== TJP2 (Uncharacterized protein), Gallus gallus ==

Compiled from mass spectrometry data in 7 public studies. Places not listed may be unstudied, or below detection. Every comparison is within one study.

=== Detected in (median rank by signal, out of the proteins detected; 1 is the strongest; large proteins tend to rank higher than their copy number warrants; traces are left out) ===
bursa of Fabricius (Gallus gallus with Reticuloendotheliosis virus)  no. 660 of 5600 (1 study)
midbrain  no. 890 of 5800 (1 study)
embryonic fibroblasts  no. 1300 of 2300 (1 study)
liver  no. 2400 of 5300 (1 study)
chondrogenic micromass culture  no. 3700 of 5900 (1 study)

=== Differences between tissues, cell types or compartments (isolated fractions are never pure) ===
migrasomes (collagen) vs cell body [Gallus gallus embryo cells]: 1.8× lower (n=3)
migrasomes (trypsin) vs cell body [Gallus gallus embryo cells]: 1.8× lower (n=2)

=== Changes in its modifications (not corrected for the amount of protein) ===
S1341 phosphorylation (A0A1D5P943): 4 h incubation at 37.8 °C vs diapause [chicken embryos (blastoderm)]: 1.7× higher (n=3)
S317 phosphorylation (A0A1D5P943): 4 h incubation at 37.8 °C vs diapause [chicken embryos (blastoderm)]: 1.7× higher (n=3)